Mus musculus Casp6 (Caspase-6)

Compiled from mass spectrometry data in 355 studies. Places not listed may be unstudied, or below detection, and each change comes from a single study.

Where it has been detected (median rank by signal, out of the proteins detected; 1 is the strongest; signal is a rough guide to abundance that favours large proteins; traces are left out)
• mast cells  no. 360 of 6600 (1 study)
• jejunum  no. 490 of 5400 (3 studies, 340 to 680)
• podocytes  no. 820 of 7400 (1 study)
• small intestine  no. 700 of 5200 (3 studies, 400 to 1400)
• intestine  no. 870 of 6000 (4 studies, 200 to 1400)
• reticulocytes  no. 500 of 1900 (1 study)
• MutuDC cells  no. 1000 of 6400 (1 study)
• posterior presomitic mesoderm  no. 1100 of 7400 (1 study)
• Th2 cells  no. 1100 of 7200 (2 studies, 950 to 1300)
• stomach  no. 1200 of 7700 (3 studies, 490 to 1200)
• anterior presomitic mesoderm  no. 1200 of 7500 (1 study)
• thymus  no. 1200 of 7800 (3 studies, 1100 to 1800)
• ovary  no. 1200 of 6900 (2 studies, 1100 to 1200)
• Paneth cells  no. 990 of 4600 (1 study)
• primary myoblasts  no. 1200 of 6000 (1 study)
• somites  no. 1400 of 7500 (1 study)
• Paneth cells (Mus musculus with Salmonella enterica)  no. 1100 of 4600 (1 study)
• hepatoma cells  no. 1500 of 8600 (1 study)
• embryo head  no. 1400 of 7400 (1 study)
• reprogrammed hepatocytes  no. 1000 of 3800 (1 study)
• lymph node T cells  no. 1400 of 7000 (1 study)
• cortical thymic epithelial cells  no. 900 of 2900 (1 study)
• submandibular gland  no. 1100 of 3900 (1 study)
• marginal zone B cells  no. 1200 of 4900 (1 study)
• splenic marginal zone B cells  no. 1200 of 4900 (1 study)
• alveolar type 2 cells  no. 1100 of 3700 (1 study)
• sublingual gland  no. 1100 of 3900 (1 study)
• mini-oocytes  no. 1400 of 6000 (1 study)
• CD4+ T cells  no. 1600 of 7100 (7 studies, 1200 to 2400)
• large intestine  no. 1600 of 7300 (1 study)
• lung fibroblasts  no. 1600 of 7100 (1 study)
• proximal colon  no. 1500 of 5900 (1 study)
• bone marrow inflammatory monocytes  no. 1600 of 6700 (1 study)
• granulosa cells  no. 1100 of 3200 (1 study)
• induced regulatory T cells  no. 1200 of 3800 (1 study)
• activated B cells  no. 1800 of 7800 (2 studies, 640 to 2900)
• intestinal organoids  no. 1500 of 5300 (2 studies, 680 to 2300)
• lung  no. 1700 of 6300 (15 studies, middle half 1400 to 2800)
• cultured microglia  no. 1800 of 7000 (1 study)
• spinal cord macrophages  no. 1900 of 8400 (1 study)
• C2C12 cells  no. 1800 of 7200 (1 study)
• nucleus pulposus  no. 1400 of 4300 (1 study)
• gastric epithelial cells  no. 1400 of 4400 (1 study)
• iKras PDAC cells  no. 1600 of 5100 (1 study)
• IMG microglial cells  no. 2000 of 7700 (2 studies)
• kidney glomerulus  no. 2200 of 8800 (1 study)
• intestinal epithelial cells  no. 2000 of 7300 (1 study)
• liver sinusoidal endothelial cells  no. 1900 of 6500 (1 study)
• pelvis  no. 1900 of 6100 (1 study)
• spleen  no. 1900 of 6300 (12 studies, middle half 1800 to 2000)
• forearm bone  no. 2000 of 6400 (1 study)
• T cells  no. 1900 of 6100 (3 studies, 1300 to 3500)
• C2C12 myotubes  no. 1500 of 3700 (2 studies, 870 to 2200)
• distal colon  no. 1900 of 6000 (1 study)
• liver endothelial cells  no. 1600 of 4100 (1 study)
• back skin dermis  no. 1100 of 1900 (1 study)
• Hepa 1-6 cells  no. 2000 of 6100 (2 studies, 480 to 3500)
• cortical astrocytes  no. 2000 of 6500 (1 study)
• pancreatic cancer organoids  no. 1800 of 5100 (1 study)
• testis  no. 2100 of 6600 (6 studies, 1200 to 2900)
• glomeruli  no. 2600 of 9700 (1 study)
• muscle stem cells  no. 2000 of 5900 (2 studies, 910 to 3100)
• pancreas  no. 2300 of 7400 (2 studies, 640 to 4000)
• liver  no. 2000 of 5200 (68 studies, middle half 1700 to 2300)
• γδT17 cells  no. 2100 of 6100 (1 study)
• femur  no. 2200 of 6200 (1 study)
• gonadal adipose tissue  no. 2200 of 6400 (1 study)
• tenocytes  no. 2200 of 6200 (1 study)
• LLC cells  no. 2000 of 5500 (1 study)
• epididymal white adipose tissue  no. 2100 of 5500 (4 studies, 1400 to 3300)
• type II pneumocytes  no. 1100 of 1600 (1 study)
• ileum  no. 2200 of 6100 (1 study)
• microglia  no. 2200 of 6100 (8 studies, middle half 2000 to 2700)
• colon (Mus musculus with Citrobacter rodentium)  no. 1900 of 4700 (1 study)
• spleen B cells  no. 2200 of 5900 (2 studies, 2100 to 2300)
• CD8+ T cells  no. 2400 of 6900 (8 studies, middle half 2000 to 3400)
• naive CD4+ T cells  no. 1800 of 3800 (3 studies, 1700 to 2900)
• bone marrow-derived macrophages  no. 2300 of 6200 (7 studies, 1200 to 3700)
• splenic red pulp macrophages  no. 2300 of 6400 (1 study)
• cancer-associated fibroblasts  no. 2200 of 5500 (1 study)
• cardiac outflow tract  no. 2300 of 6200 (1 study)
• right atrium  no. 2200 of 5500 (2 studies, 1700 to 2700)
• spleen T cells  no. 1700 of 3300 (1 study)
• Hoxb8-derived macrophages  no. 2100 of 5100 (2 studies, 1200 to 3000)
• bone marrow-derived dendritic cells  no. 1700 of 3200 (1 study)
• subcutaneous white adipose tissue  no. 2300 of 6100 (3 studies, 1700 to 3600)
• peritoneal macrophages  no. 2400 of 6800 (1 study)
• heart  no. 2200 of 5500 (9 studies, middle half 2100 to 2700)
• kidney  no. 2300 of 5800 (19 studies, middle half 1900 to 2600)
• BV-2 cells  no. 1500 of 2500 (3 studies, 1200 to 2100)
• forebrain  no. 2700 of 7600 (1 study)
• AML12 cells  no. 2400 of 5800 (2 studies, 2200 to 2600)
• B16 cells  no. 2400 of 5600 (1 study)
• heart left ventricle  no. 2300 of 5100 (2 studies, 1900 to 2700)
• pericytes  no. 2300 of 5000 (1 study)
• blood myeloid cells  no. 2500 of 6000 (1 study)
• colon  no. 2500 of 6100 (6 studies, 460 to 3300)
• embryonic fibroblasts  no. 2600 of 6400 (16 studies, middle half 2400 to 3300)
• natural killer cells  no. 2200 of 4600 (1 study)
• small cell lung cancer cells  no. 2500 of 5700 (1 study)
• glomerulus  no. 2500 of 6100 (3 studies, 2100 to 3500)
• cecum  no. 2100 of 4200 (1 study)
• pancreatic epithelial cells  no. 2400 of 5400 (1 study)
• mIMCD3 cells  no. 2500 of 5400 (1 study)
• tail tendon  no. 1600 of 2300 (1 study)
• visceral adipose tissue  no. 3200 of 8700 (1 study)
• activated splenocytes  no. 2400 of 5000 (1 study)
• naive CD8+ T cells  no. 2300 of 4700 (2 studies, 2100 to 2600)
• CGR8 cells  no. 2600 of 6000 (1 study)
• J774A.1 cells  no. 2700 of 5900 (1 study)
• immortalized bone marrow-derived macrophages  no. 2700 of 5700 (2 studies, 1800 to 3500)
• brown adipose tissue  no. 2700 of 5600 (6 studies, 1200 to 3600)
• peripheral nerve  no. 1900 of 2900 (1 study)
• bone marrow  no. 3100 of 7600 (2 studies, 2900 to 3400)
• preosteoclasts  no. 2700 of 5600 (1 study)
• left atrium  no. 2600 of 5300 (2 studies, 2000 to 3300)
• Th17 cells  no. 2400 of 4600 (2 studies, 890 to 4000)
• B cells  no. 3000 of 6800 (2 studies, 2200 to 3800)
• preMegE bone marrow progenitors  no. 2400 of 4200 (1 study)
• RAW264.7 cells  no. 2800 of 5700 (2 studies, 2300 to 3200)
• subcutaneous adipose tissue  no. 2900 of 6200 (2 studies, 2600 to 3200)
• preCFU-E bone marrow progenitors  no. 2500 of 4400 (1 study)
• cytotoxic T cells  no. 3000 of 6800 (3 studies, 2500 to 3200)
• morula  no. 2100 of 3300 (1 study)
• calvaria  no. 2500 of 4600 (1 study)
• skin fibroblasts  no. 2800 of 5400 (1 study)
• pancreatic islets  no. 3300 of 7200 (2 studies, 3200 to 3400)
• Hoxb8 progenitor cells  no. 2700 of 4800 (1 study)
• brain endothelial cells  no. 2900 of 5500 (3 studies, 2500 to 3000)
• thoracic aorta  no. 3500 of 7900 (1 study)
• peritoneal mast cells  no. 2700 of 4700 (1 study)
• pluripotent stem cells  no. 3300 of 7000 (1 study)
• fetal liver HSPCs  no. 2400 of 3800 (1 study)
• cortical cultures  no. 2600 of 4200 (1 study)
• Ba/F3 cells  no. 2900 of 5300 (2 studies, 2700 to 3100)
• hematopoietic progenitor cells  no. 3200 of 6600 (1 study)
• pancreatic cancer cells  no. 3400 of 7100 (1 study)
• NIH-3T3 cells  no. 3000 of 5500 (2 studies, 2900 to 3000)
• calvarial osteoblasts  no. 2800 of 4800 (1 study)
• KPK cells  no. 2500 of 3700 (1 study)
• adipose tissue  no. 3300 of 6500 (1 study)
• retinal progenitor cells  no. 2800 of 4700 (1 study)
• blastocyst  no. 3000 of 5200 (2 studies, 2200 to 3800)
• cardiomyocytes  no. 3100 of 5800 (2 studies, 3000 to 3300)
• hepatocytes  no. 3600 of 7600 (3 studies, 2300 to 4200)
• colon epithelial cells  no. 3400 of 6800 (3 studies, 2800 to 3500)
• hippocampal neurons  no. 3600 of 7300 (2 studies, 2900 to 4300)
• head  no. 3200 of 5800 (1 study)
• cortex  no. 3500 of 6700 (1 study)
• neocortex  no. 3100 of 5100 (1 study)
• peritoneal exudate cells  no. 3000 of 4700 (1 study)
• bEnd.3 cells  no. 3200 of 5300 (2 studies, 2600 to 3700)
• lineage-negative bone marrow cells  no. 2700 of 4000 (1 study)
• embryonic stem cells  no. 3400 of 6100 (5 studies, 500 to 5000)
• lung tumor  no. 3300 of 5500 (1 study)
• kidney tubules  no. 3400 of 6100 (2 studies, 3100 to 3800)
• embryo  no. 3400 of 5700 (1 study)
• MH22a cells  no. 3500 of 6300 (1 study)
• spinal cord stem cell cultures  no. 3900 of 7700 (1 study)
• T-cell blasts  no. 2900 of 4100 (1 study)
• sperm  no. 3000 of 4600 (2 studies, 2900 to 3100)
• blood progenitor cells  no. 4200 of 8300 (1 study)
• N9 microglia  no. 3700 of 6300 (1 study)
• gonadal white adipocytes  no. 4100 of 7600 (1 study)
• neuroblastoma tumor  no. 4300 of 8200 (2 studies, 3600 to 5000)
• NSC-34 cells  no. 4000 of 6300 (1 study)
• astrocytes  no. 4100 of 6800 (2 studies, 4100 to 4200)
• sciatic nerve  no. 4100 of 6700 (4 studies, 1900 to 4400)
• LM3 cells  no. 4000 of 5800 (1 study)
• fibroblasts  no. 4700 of 7900 (1 study)
• skeletal muscle  no. 4600 of 7500 (2 studies, 4100 to 5200)
• retina  no. 4600 of 7300 (3 studies, 2700 to 4600)
• B16-F10 cells  no. 4700 of 7400 (1 study)
• spermatogonia  no. 4600 of 7300 (1 study)
• dorsal root ganglion  no. 5100 of 8800 (2 studies, 5100 to 5200)
• cerebral cortex  no. 4400 of 6300 (1 study)
• ML-1 cells  no. 4700 of 7000 (1 study)
• mammary xenograft tumor (Homo sapiens with Mus musculus)  no. 5000 of 8100 (1 study)
• brain  no. 5000 of 7800 (5 studies, 470 to 6600)

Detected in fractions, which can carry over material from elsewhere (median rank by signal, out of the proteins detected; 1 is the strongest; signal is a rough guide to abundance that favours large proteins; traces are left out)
• bone marrow neutrophils, neutrophil extracellular traps (Mus musculus with SFTS virus)  no. 290 of 4200 (1 study)
• bone marrow neutrophils, neutrophil extracellular traps  no. 500 of 4600 (1 study)
• brain microvessels, microvascular fragments  no. 1400 of 9100 (1 study)
• gonadal white adipocytes, culture medium  no. 1400 of 6900 (1 study)
• liver, cytoplasm  no. 1400 of 6600 (1 study)
• bone marrow, cytoplasm  no. 1500 of 7300 (1 study)
• C2C12 cells, cytoplasm  no. 1500 of 6900 (1 study)

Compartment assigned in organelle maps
• cytoplasm  liver

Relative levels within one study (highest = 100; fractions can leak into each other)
• right atrium 100, left atrium 64, right ventricle 32, left ventricle 15
• liver 100, kidney 71, brain 16
• thymus 100, spleen 32, lung 18
• liver 100, kidney 75, brain 22
• stomach 100, small intestine 25, lung 25, large intestine 24, down to bone marrow 10
• fractions of neural stem cells: cytosol 100, whole 56, nucleus 5

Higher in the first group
• trametinib plus nintedanib (3 days) vs untreated [secreted proteins in concentrated culture supernatant of mouse 9091 pancreatic cancer cells]: 2.6× (n=3)
• trametinib plus nintedanib (7 days) vs untreated [secreted proteins in concentrated culture supernatant of mouse 9091 pancreatic cancer cells]: 1.8× (n=3)
• rapamycin vs no rapamycin, both with anti-IgM + anti-CD40 + IL-4 [primary B cells from mouse lymph nodes, activated in culture]: 1.6× (n=3)
• activated vs naive [primary B cells from mouse lymph nodes]: 1.6× (n=3)
• GATA-2 -77 enhancer mutant vs wild type [FACS-sorted blood progenitor cells from mice]: 1.7× (n=3)
• 24 h starvation vs untreated [cultured Kras-driven mouse cancer cells (PMXS vector control line)]: 1.4× (n=3)
• CpG ODN 1668 vs vehicle control [CD8+ T cells from mouse spleen expanded ex vivo]: 2.6× (n=5)
• MLN4924 vs untreated wild type [activated CD8+ T cells from mice]: 7.8× (n=4)
• 72 h vs 0 h [mouse embryonic stem cell-derived gastruloids]: 1.6× (n=3)
• 96 h vs 0 h [mouse embryonic stem cell-derived gastruloids]: 1.9× (n=3)
• 120 h vs 0 h [mouse embryonic stem cell-derived gastruloids]: 3.2× (n=3)
• differentiated enterocyte-like state (Wnt inhibition with IWP-2) vs crypt-like state (Wnt stimulation with CHIR99021) [mini-gut organoids grown from mouse Lgr5+ intestinal stem cells in Matrigel]: 2.6× (n=3)
• differentiated (Wnt inhibition, IWP-2) vs crypt-like (Wnt stimulation, CHIR99021) [mini-gut organoids grown in Matrigel from mouse Lgr5+ intestinal stem cells]: 2.5× (n=3)
• unilateral ureteral obstruction vs sham operation [kidney of adult mice]: 2.2× (n=5)
• high-fat diet vs chow diet, both vehicle-treated [liver tissue of adult male C57BL/6N mice on a high-fat diet vs liver tissue of adult male C57BL/6N mice on a chow diet]: 1.6× (n=3)
• liver-specific Lonp1 knockout vs wild type [liver of mice]: 1.5× (n=3)
• 4F mini-oocytes (day 21) vs in vivo fully grown oocytes [oocyte-like cells (mini-oocytes) induced in culture from mouse embryonic stem cells vs fully grown oocytes collected from ovaries of mice]: 29× (n=3)
• 8F mini-oocytes (day 21) vs in vivo fully grown oocytes [oocyte-like cells (mini-oocytes) induced in culture from mouse embryonic stem cells vs fully grown oocytes collected from ovaries of mice]: 17× (n=3)
• beta-cell Vps41 knockout vs floxed control [pancreatic islets of female mice]: 1.9× (n=3)
• IFN-γ and LPS (24 h) vs untreated [mouse RAW264.7 macrophage cell line]: 2.8× (n=3, technical repeats)
• IL-4 (48 h) vs untreated [mouse RAW264.7 macrophage cell line]: 10× (n=3, technical repeats)
• corneal abrasion (18 h) vs basal, in Pax6+/- mutant mice [tears of adult female mice]: 1.9× (n=5)
• NHWD870 (4 mg/kg, 3 weeks) vs untreated [testis of six-week-old male C57 mice]: 1.4× (n=3)

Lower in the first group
• anti-IgM (40 h) vs naive [B cells purified from lymph nodes of adult C57BL/6 mice]: 2.7× (n=3)
• anti-IgM + anti-CD40 (40 h) vs naive [B cells purified from lymph nodes of adult C57BL/6 mice]: 3.9× (n=3)
• 4 weeks vs 1 week of age [brain of C57BL/6J mice]: 1.9× (n=9)
• diet-induced obesity (high-fat diet) vs normal chow control [brown adipose tissue of adult male C57BL/6J mice]: 1.6× (n=6)
• CD3/CD28 activation for 24 h vs non-stimulated, empty vector [primary CD4+ T cells from mice transduced with an empty vector]: 1.7× (n=4)
• CD3/CD28 stimulation for 48 h vs not stimulated, Foxk1 knockout [CD8+ T cells from wild-type mice]: 3.6× (n=4)
• wild-type C. rodentium-attached cells (6 dpi) vs uninfected [EpCAM+ colonic epithelial cells sorted from distal colon of C57BL/6 mice]: 2.4× (n=3)
• CRM12 C. rodentium-attached cells (6 dpi) vs uninfected [EpCAM+ colonic epithelial cells sorted from distal colon of C57BL/6 mice]: 2.4× (n=3)
• C. rodentium-attached vs non-attached cells, wild-type infection at 6 dpi [EpCAM+ colonic epithelial cells sorted from distal colon of C57BL/6 mice]: 1.6× (n=3)
• C. rodentium-attached vs non-attached cells, CRM12 infection at 6 dpi [EpCAM+ colonic epithelial cells sorted from distal colon of C57BL/6 mice]: 1.6× (n=3)
• CYLD-deficient vs wild-type, day 4 of reprogramming [mouse embryonic fibroblasts and early iPSC colonies during reprogramming with Yamanaka factors]: 2.1× (n=3)
• day 3 vs day 0 of reprogramming, wild-type [mouse embryonic fibroblasts and early iPSC colonies during reprogramming with Yamanaka factors]: 2× (n=3)
• CLPP siRNA vs control, both treated with 1.5 mM IMT for 48 h [mouse embryonic fibroblasts]: 1.6× (n=4)
• 6-AN/Cys@ZIF-8 (24 h) vs untreated [mouse Hepa1-6 hepatoma cells]: 2.4× (n=4)
• LPS (24 h) vs untreated, in Kdm5b knockout cells [immortalized adult-derived mouse microglial (IMG) cells]: 1.5× (n=3)
• LPS (6 h) vs untreated [immortalized mouse macrophages (wild type)]: 3.1× (n=3)
• LPS (24 h) vs untreated [immortalized mouse macrophages (wild type)]: 4× (n=3)
• wild-type Citrobacter rodentium infection vs uninfected [intestinal epithelial cells isolated from the colon of mice]: 1.4× (n=2)
• Slc33a1 knockout with empty vector vs Slc33a1 cDNA add-back [Slc33a1 knockout KPK mouse lung cancer cells]: 1.3× (n=3)
• HPRT1 DsiRNA lipid nanoparticles vs no lipid nanoparticles, wild type [liver of mice]: 1.6× (n=3)
• hepatocyte Tsc1 knockout with RagA GTP vs wild type [livers of adult female mice after 24 h fasting]: 1.3× (n=4)
• Ndufs4 knockout vs non-targeting control [allograft tumors of mouse melanoma cells grown in C57BL/6 mice]: 1.4× (n=4)
• 24 h activation with anti-CD3/CD28 vs resting, young mice [naive CD4+ T cells purified from spleens of mice]: 2.3× (n=3)
• E15.5 vs E14 [neocortex lysate of CD-1 mice]: 1.8× (n=3)
• 24 h 2D culture of primary hepatocytes vs whole liver [primary hepatocytes isolated from liver of adult male C57BL/6NTac mice and 2D-cultured vs liver of adult male C57BL/6NTac mice]: 2.1× (n=8)
• Ypel5 conditional knockout vs wild type [sorted blood reticulocytes of mice]: 1.5× (n=3)
• Stat3 S727 mutant vs wild type [in vitro differentiated Th17 T cells from mouse]: 2.7× (n=4)

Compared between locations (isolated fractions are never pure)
• MoVes vs large EVs [extracellular vesicles from mouse 4T1 breast cancer cells]: 2× lower (n=3)
• brain capillary fraction vs whole brain lysate [Mus musculus]: 4.9× lower (n=4)
• distal vs proximal colon epithelium [Mus musculus]: 3.2× lower (n=4)
• kidney vs brain [Mus musculus]: 4.3× higher (n=2)
• kidney vs brain [Mus musculus]: 3.4× higher (n=2)
• left atrium vs left ventricle [heart tissue of mice]: 4.2× higher (n=3)
• liver vs brain [Mus musculus]: 6.1× higher (n=2)
• liver vs brain [Mus musculus]: 4.5× higher (n=2)
• nucleus vs whole cell input [mouse neural stem cells]: 11× lower (n=4)
• nucleus vs cytosol [mouse neural stem cells]: 18× lower (n=4)
• right atrium vs right ventricle [heart tissue of mice]: 3.1× higher (n=3)
• thymus vs spleen [Mus musculus]: 2.7× higher (n=3)